TG 18:2_38:1

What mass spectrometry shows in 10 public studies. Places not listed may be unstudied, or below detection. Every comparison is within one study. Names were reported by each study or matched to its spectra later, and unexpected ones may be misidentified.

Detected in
• blood plasma (Homo sapiens): 3 studies
• blood serum (Homo sapiens): 1 study
• umbilical cord blood plasma (Homo sapiens): 1 study
• MCF-7 cells (Homo sapiens): 1 study
• T-47D cells (Homo sapiens): 1 study
• A549 cells (Homo sapiens): 1 study
• liver (Mus musculus): 1 study
• white adipose tissue (Myotis lucifugus): 1 study

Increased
• TLR3 ligand (48 h) vs no ligand, both preloaded with acetylated LDL — bone marrow-derived macrophages from male C57BL/6J mice — 3.2× (n=4)
• TLR4 ligand (48 h) vs no ligand, both preloaded with acetylated LDL — bone marrow-derived macrophages from male C57BL/6J mice — 2.9× (n=4)
• TLR7 ligand (48 h) vs no ligand, both preloaded with acetylated LDL — bone marrow-derived macrophages from male C57BL/6J mice — 2.9× (n=4)
• giredestrant (1 nM, 7 days) vs DMSO — human MCF-7 breast cancer cells — 2.4× (n=4)
• palbociclib (200 nM, 7 days) vs DMSO — human MCF-7 breast cancer cells — 2.9× (n=4)
• giredestrant plus palbociclib (7 days) vs DMSO — human MCF-7 breast cancer cells — 9× (n=4)

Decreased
• giredestrant plus palbociclib (7 days) vs DMSO — human T-47D breast cancer cells — 1.7× (n=4)